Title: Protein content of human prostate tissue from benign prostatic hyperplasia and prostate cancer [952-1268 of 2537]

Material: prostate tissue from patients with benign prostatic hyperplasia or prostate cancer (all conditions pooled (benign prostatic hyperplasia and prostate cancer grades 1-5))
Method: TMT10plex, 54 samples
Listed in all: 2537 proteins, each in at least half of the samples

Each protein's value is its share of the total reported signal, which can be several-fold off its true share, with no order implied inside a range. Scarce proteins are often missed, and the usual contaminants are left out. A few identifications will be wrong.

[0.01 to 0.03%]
symbol	description
ABHD10	Palmitoyl-protein thioesterase ABHD10, mitochondrial
ABHD11	sn-1-specific diacylglycerol lipase ABHD11
ACAA1	3-ketoacyl-CoA thiolase, peroxisomal
ACAT2	Acetyl-CoA acetyltransferase, cytosolic
ACP1	Low molecular weight phosphotyrosine protein phosphatase
ACSL1	Long-chain-fatty-acid--CoA ligase 1
ACTG2	Actin, gamma-enteric smooth muscle
ADIRF	Adipogenesis regulatory factor
ADRM1	Proteasomal ubiquitin receptor ADRM1
AEBP1	Adipocyte enhancer-binding protein 1
AGL	Glycogen debranching enzyme
ALAD	Delta-aminolevulinic acid dehydratase
ALDH1A2	Retinal dehydrogenase 2
ANP32B	Acidic leucine-rich nuclear phosphoprotein 32 family member B
API5	Apoptosis inhibitor 5
APOE	Apolipoprotein E
ARF4	ADP-ribosylation factor 4
ARF5	ADP-ribosylation factor 5
ARRB1	Beta-arrestin-1
ATL3	Atlastin-3
ATOX1	Copper transport protein ATOX1
ATP1B3	Sodium/potassium-transporting ATPase subunit beta-3
ATP2A2	Sarcoplasmic/endoplasmic reticulum calcium ATPase 2
ATP5F1D	ATP synthase F(1) complex subunit delta, mitochondrial
ATP5ME	ATP synthase F(0) complex subunit e, mitochondrial
ATP5PB	ATP synthase peripheral stalk subunit b, mitochondrial
ATP6V1A	V-type proton ATPase catalytic subunit A
BAG2	BAG family molecular chaperone regulator 2
BANF1	Barrier-to-autointegration factor
BCAT2	Branched-chain-amino-acid aminotransferase, mitochondrial
BCKDHB	2-oxoisovalerate dehydrogenase subunit beta, mitochondrial
BCLAF1	Bcl-2-associated transcription factor 1
BIN1	Myc box-dependent-interacting protein 1
BPNT1	3'(2'),5'-bisphosphate nucleotidase 1
C11orf54	Ester hydrolase C11orf54
C1QBP	Complement component 1 Q subcomponent-binding protein, mitochondrial
C1R	Complement C1r subcomponent
C4BPA	C4b-binding protein alpha chain
CAB39	Calcium-binding protein 39
CALU	Calumenin
CAMK2D	Calcium/calmodulin-dependent protein kinase type II subunit delta
CAMK2G	Calcium/calmodulin-dependent protein kinase type II subunit gamma
CAP2	Adenylyl cyclase-associated protein 2
CAPS	Calcyphosin
CAV1	Caveolin-1
CBX5	Chromobox protein homolog 5
CCDC6	Coiled-coil domain-containing protein 6
CD2AP	CD2-associated protein
CD46	Membrane cofactor protein
CDK5RAP3	CDK5 regulatory subunit-associated protein 3
CKMT1A	Creatine kinase U-type, mitochondrial
CLTB	Clathrin light chain B
CMBL	Carboxymethylenebutenolidase homolog
CNPY2	Protein canopy homolog 2
COPZ1	Coatomer subunit zeta-1
COTL1	Coactosin-like protein
CPSF6	Cleavage and polyadenylation specificity factor subunit 6
CRIP1	Cysteine-rich protein 1
CRYL1	Lambda-crystallin homolog
CSE1L	Exportin-2
CSNK2B	Casein kinase II subunit beta
CTBP1/CTBP2	C-terminal-binding protein 1
CTPS1	CTP synthase 1
CTSH	Pro-cathepsin H
CTSZ	Cathepsin Z
CTTN	Src substrate cortactin
CUTA	Protein CutA
CYB5A	Cytochrome b5
CYB5R3	NADH-cytochrome b5 reductase 3
CYC1	Cytochrome c1, heme protein, mitochondrial
DAG1	Dystroglycan 1
DCPS	m7GpppX diphosphatase
DDI2	Protein DDI1 homolog 2
DDOST	Dolichyl-diphosphooligosaccharide--protein glycosyltransferase 48 kDa subunit
DDX3X	ATP-dependent RNA helicase DDX3X
DDX46	Probable ATP-dependent RNA helicase DDX46
DEFA3/DEFA1	Neutrophil defensin 3
DHRS4	Dehydrogenase/reductase SDR family member 4
DHRS7	Dehydrogenase/reductase SDR family member 7
DMD	Dystrophin
DNAJC8	DnaJ homolog subfamily C member 8
DNM1L	Dynamin-1-like protein
DNPH1	5-hydroxymethyl-dUMP N-hydrolase
DPP3	Dipeptidyl peptidase 3
DYNLL1	Dynein light chain 1, cytoplasmic
ECI2	Enoyl-CoA delta isomerase 2
EFTUD2	116 kDa U5 small nuclear ribonucleoprotein component
EIF2S3/EIF2S3B	Eukaryotic translation initiation factor 2 subunit 3
EIF3C/EIF3CL	Eukaryotic translation initiation factor 3 subunit C
EIF3I	Eukaryotic translation initiation factor 3 subunit I
EIF4A2	Eukaryotic initiation factor 4A-II
EIF4G1	Eukaryotic translation initiation factor 4 gamma 1
EIF5	Eukaryotic translation initiation factor 5
ELOB	Elongin-B
ELOC	Elongin-C
EML2	Echinoderm microtubule-associated protein-like 2
ENAH	Protein enabled homolog
ENDOD1	Endonuclease domain-containing 1 protein
ENOPH1	Enolase-phosphatase E1
EPCAM	Epithelial cell adhesion molecule
ETHE1	Persulfide dioxygenase ETHE1, mitochondrial
F13A1	Coagulation factor XIII A chain
FABP5	Fatty acid-binding protein 5
FAH	Fumarylacetoacetase
FARSA	Phenylalanine--tRNA ligase alpha subunit
FECH	Ferrochelatase, mitochondrial
FKBP2	Peptidyl-prolyl cis-trans isomerase FKBP2
FKBP3	Peptidyl-prolyl cis-trans isomerase FKBP3
FLII	Protein flightless-1 homolog
FLOT1	Flotillin-1
FLOT2	Flotillin-2
FSCN1	Fascin
FUBP3	Far upstream element-binding protein 3
FUCA1	Tissue alpha-L-fucosidase
GALM	Galactose mutarotase
GBE1	1,4-alpha-glucan-branching enzyme
GET3	ATPase GET3
GM2A	Ganglioside GM2 activator
GMDS	GDP-mannose 4,6 dehydratase
GMFB	Glia maturation factor beta
GNAS	Guanine nucleotide-binding protein G(s) subunit alpha isoforms short
GNG12	Guanine nucleotide-binding protein G(I)/G(S)/G(O) subunit gamma-12
GNPDA1	Glucosamine-6-phosphate deaminase 1
GOLPH3	Golgi phosphoprotein 3
GORASP2	Golgi reassembly-stacking protein 2
GPD2	Glycerol-3-phosphate dehydrogenase, mitochondrial
GSTM2	Glutathione S-transferase Mu 2
GTF2I	General transcription factor II-I
H1-2	Histone H1.2
H3-3A	Histone H3.3
HLA-A	HLA class I histocompatibility antigen, A alpha chain
HMGN2	Non-histone chromosomal protein HMG-17
HNMT	Histamine N-methyltransferase
HNRNPUL1	Heterogeneous nuclear ribonucleoprotein U-like protein 1
HUWE1	E3 ubiquitin-protein ligase HUWE1
IAH1	Isoamyl acetate-hydrolyzing esterase 1 homolog
IARS1	Isoleucine--tRNA ligase, cytoplasmic
IGHV3-33/IGHV3-30-3/IGHV3-66/…	Immunoglobulin heavy variable 3-33
IGKV3-20	Immunoglobulin kappa variable 3-20
IMPA1	Inositol monophosphatase 1
IST1	IST1 homolog
ITGA6	Integrin alpha-6
KLK2	Kallikrein-2
LAMA2	Laminin subunit alpha-2
LAMP2	Lysosome-associated membrane glycoprotein 2
LAMTOR5	Ragulator complex protein LAMTOR5
LCN2	Neutrophil gelatinase-associated lipocalin
LMAN1	Protein ERGIC-53
LMAN2	Vesicular integral-membrane protein VIP36
LONP1	Lon protease homolog, mitochondrial
LSM8	U6 snRNA-associated Sm-like protein LSm8
LYPLA2	Acyl-protein thioesterase 2
MACROH2A1	Core histone macro-H2A.1
MAGOHB	Protein mago nashi homolog 2
MANF	Mesencephalic astrocyte-derived neurotrophic factor
MARCKSL1	MARCKS-related protein
MAT2A	S-adenosylmethionine synthase isoform type-2
MFAP5	Microfibrillar-associated protein 5
MGST3	Glutathione S-transferase 3, mitochondrial
MLEC	Malectin
MME	Neprilysin
MPI	Mannose-6-phosphate isomerase
MSMB	Beta-microseminoprotein
MT1X	Metallothionein-1X
MYL1/MYL3	Myosin light chain 1/3, skeletal muscle isoform
MYO6	Unconventional myosin-VI
NACA	Nascent polypeptide-associated complex subunit alpha
NASP	Nuclear autoantigenic sperm protein
NDRG3	Protein NDRG3
NDUFA5	NADH dehydrogenase [ubiquinone] 1 alpha subcomplex subunit 5
NDUFAB1	Acyl carrier protein, mitochondrial
NDUFS6	NADH dehydrogenase [ubiquinone] iron-sulfur protein 6, mitochondrial
NDUFV2	NADH dehydrogenase [ubiquinone] flavoprotein 2, mitochondrial
NEBL	Nebulette
NHERF1	Na(+)/H(+) exchange regulatory cofactor NHE-RF1
NIPSNAP3A	Protein NipSnap homolog 3A
NOP56	Nucleolar protein 56
NQO2	Ribosyldihydronicotinamide dehydrogenase [quinone]
NUCKS1	Nuclear ubiquitous casein and cyclin-dependent kinase substrate 1
NUDT21	Cleavage and polyadenylation specificity factor subunit 5
OLFM4	Olfactomedin-4
OTUB1	Ubiquitin thioesterase OTUB1
PAFAH1B2	Platelet-activating factor acetylhydrolase IB subunit alpha2
PAFAH1B3	Platelet-activating factor acetylhydrolase IB subunit alpha1
PAGE4	P antigen family member 4
PAK2	Serine/threonine-protein kinase PAK 2
PDCD6	Programmed cell death protein 6
PDHX	Pyruvate dehydrogenase protein X component, mitochondrial
PDLIM1	PDZ and LIM domain protein 1
PFDN1	Prefoldin subunit 1
PFDN5	Prefoldin subunit 5
PFKL	ATP-dependent 6-phosphofructokinase, liver type
PIN1	Peptidyl-prolyl cis-trans isomerase NIMA-interacting 1
PITHD1	PITH domain-containing protein 1
PKP1	Plakophilin-1
PLIN4	Perilipin-4
PPP1R12B	Protein phosphatase 1 regulatory subunit 12B
PPP2R2A	Serine/threonine-protein phosphatase 2A 55 kDa regulatory subunit B alpha isoform
PPP3CA	Protein phosphatase 3 catalytic subunit alpha
PRKAR2B	cAMP-dependent protein kinase type II-beta regulatory subunit
PRKCA	Protein kinase C alpha type
PRMT1	Protein arginine N-methyltransferase 1
PRPS1	Ribose-phosphate pyrophosphokinase 1
PRXL2A	Peroxiredoxin-like 2A
PSMA3	Proteasome subunit alpha type-3
PSMB1	Proteasome subunit beta type-1
PSMB7	Proteasome subunit beta type-7
PSMC1	26S proteasome regulatory subunit 4
PSMC2	26S proteasome regulatory subunit 7
PSMD10	26S proteasome non-ATPase regulatory subunit 10
PSMD8	26S proteasome non-ATPase regulatory subunit 8
PSMD9	26S proteasome non-ATPase regulatory subunit 9
PTGR2	Prostaglandin reductase 2
PURB	Transcriptional regulator protein Pur-beta
PXN	Paxillin
QDPR	Dihydropteridine reductase
RAB10	Ras-related protein Rab-10
RAB18	Ras-related protein Rab-18
RAB1B	Ras-related protein Rab-1B
RAB21	Ras-related protein Rab-21
RAB23	Ras-related protein Rab-23
RAB6A/RAB6B	Ras-related protein Rab-6A
RANBP2	E3 SUMO-protein ligase RanBP2
RBBP9	Serine hydrolase RBBP9
REXO2	Oligoribonuclease, mitochondrial
RHOC	Rho-related GTP-binding protein RhoC
RIDA	2-iminobutanoate/2-iminopropanoate deaminase
RPA2	Replication protein A 32 kDa subunit
RPL10	Large ribosomal subunit protein uL16
RPL17	Large ribosomal subunit protein uL22
RPL18A	Large ribosomal subunit protein eL20
RPL23	Large ribosomal subunit protein uL14
RPL24	Large ribosomal subunit protein eL24
RPL4	Large ribosomal subunit protein uL4
RPL5	Large ribosomal subunit protein uL18
RPL8	Large ribosomal subunit protein uL2
RPS10/RPS10P5	Small ribosomal subunit protein eS10
RPS11	Small ribosomal subunit protein uS17
RPS14	Small ribosomal subunit protein uS11
RPS18	Small ribosomal subunit protein uS13
RPS21	Small ribosomal subunit protein eS21
RPS23	Small ribosomal subunit protein uS12
RPS28	Small ribosomal subunit protein eS28
RPS4X/RPS4Y2/RPS4Y1	Small ribosomal subunit protein eS4, X isoform
RUVBL2	RuvB-like 2
S100A6	Protein S100-A6
SAE1	SUMO-activating enzyme subunit 1
SCCPDH	Saccharopine dehydrogenase-like oxidoreductase
SCFD1	Sec1 family domain-containing protein 1
SDCBP	Syntenin-1
SDHB	Succinate dehydrogenase [ubiquinone] iron-sulfur subunit, mitochondrial
SEC14L2	SEC14-like protein 2
SEC23B	Protein transport protein Sec23B
SEC23IP	SEC23-interacting protein
SERBP1	SERPINE1 mRNA-binding protein 1
SERPINB6	Serpin B6
SERPIND1	Heparin cofactor 2
SF3A1	Splicing factor 3A subunit 1
SF3A3	Splicing factor 3A subunit 3
SF3B1	Splicing factor 3B subunit 1
SF3B3	Splicing factor 3B subunit 3
SGTA	Small glutamine-rich tetratricopeptide repeat-containing protein alpha
SH3BGRL3	SH3 domain-binding glutamic acid-rich-like protein 3
SH3GL1	Endophilin-A2
SKIC8	Superkiller complex protein 8
SLC25A3	Solute carrier family 25 member 3
SLC25A5	ADP/ATP translocase 2
SMARCC2	SWI/SNF complex subunit SMARCC2
SNCG	Gamma-synuclein
SNRNP200	U5 small nuclear ribonucleoprotein 200 kDa helicase
SNRNP70	U1 small nuclear ribonucleoprotein 70 kDa
SNRPD2	Small nuclear ribonucleoprotein Sm D2
SNRPN/SNRPB	Small nuclear ribonucleoprotein-associated protein N
SNX1	Sorting nexin-1
SNX12	Sorting nexin-12
SOD3	Extracellular superoxide dismutase [Cu-Zn]
SORBS3	Vinexin
SPON2	Spondin-2
SRSF6	Serine/arginine-rich splicing factor 6
SRSF9	Serine/arginine-rich splicing factor 9
SSBP1	Single-stranded DNA-binding protein, mitochondrial
SSR1	Translocon-associated protein subunit alpha
STAT1	Signal transducer and activator of transcription 1-alpha/beta
STEAP4	Metalloreductase STEAP4
STK24	Serine/threonine-protein kinase 24
STOM	Stomatin
TACSTD2	Tumor-associated calcium signal transducer 2
TARS1	Threonine--tRNA ligase 1, cytoplasmic
THBS1	Thrombospondin-1
THBS4	Thrombospondin-4
THRAP3	Thyroid hormone receptor-associated protein 3
THUMPD1	THUMP domain-containing protein 1
TIMM9	Mitochondrial import inner membrane translocase subunit Tim9
TMED7	Transmembrane emp24 domain-containing protein 7
TMPO	Lamina-associated polypeptide 2, isoforms beta/gamma
TPD52	Tumor protein D52
TPD52L2	Tumor protein D54
TPR	Nucleoprotein TPR
TSTD1	Thiosulfate:glutathione sulfurtransferase
TTC38	Tetratricopeptide repeat protein 38
TTLL12	Tubulin--tyrosine ligase-like protein 12
TUBA1A	Tubulin alpha-1A chain
TXNRD2	Thioredoxin reductase 2, mitochondrial
TYMP	Thymidine phosphorylase
UAP1	UDP-N-acetylhexosamine pyrophosphorylase
UCHL1	Ubiquitin carboxyl-terminal hydrolase isozyme L1
UCHL3	Ubiquitin carboxyl-terminal hydrolase isozyme L3
UGGT1	UDP-glucose:glycoprotein glucosyltransferase 1
UPF1	Regulator of nonsense transcripts 1
UQCRH/UQCRHL	Cytochrome b-c1 complex subunit 6, mitochondrial
USO1	General vesicular transport factor p115
VDAC3	Non-selective voltage-gated ion channel VDAC3
VPS29	Vacuolar protein sorting-associated protein 29
VPS4B	Vacuolar protein sorting-associated protein 4B
VWF	von Willebrand factor
XPO1	Exportin-1
YARS1	Tyrosine--tRNA ligase, cytoplasmic